== ybfF (Uncharacterized protein YbfF) in Bacillus subtilis ==

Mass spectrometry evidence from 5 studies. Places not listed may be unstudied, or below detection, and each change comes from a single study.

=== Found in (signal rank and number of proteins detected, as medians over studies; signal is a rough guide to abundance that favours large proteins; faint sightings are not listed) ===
- cultured cells — rank 980 of 1700 (4 studies, 700 to 1000)
- pellicle biofilm — rank 1600 of 2500 (1 study)

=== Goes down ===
- 3% ethanol (60 min) vs untreated, in stressosome deletion strain, in Bacillus subtilis PY79 cells with clean deletion of rsbRA-rsbS and all other stressosome components: 1.6-fold (n=3)
- 3% ethanol (60 min) vs untreated, in rsbRA/rsbS stop-codon strain, in Bacillus subtilis PY79 cells with stop codons in rsbRA and rsbS and deletion of other stressosome components: 1.7-fold (n=3)
- 60 min at 54 °C vs before heat shock, wild type, in Bacillus subtilis cultures grown in LB medium at 37 °C: 3.3-fold (n=3)
- 60 min at 54 °C vs before heat shock, ymcA deletion, in Bacillus subtilis cultures grown in LB medium at 37 °C: 2.5-fold (n=3)
- 20 h vs 8 h of biofilm growth, in pellicle biofilm of Bacillus subtilis NCIB 3610: 1.9-fold (n=3)
- 32 h vs 8 h of biofilm growth, in pellicle biofilm of Bacillus subtilis NCIB 3610: 2.4-fold (n=3)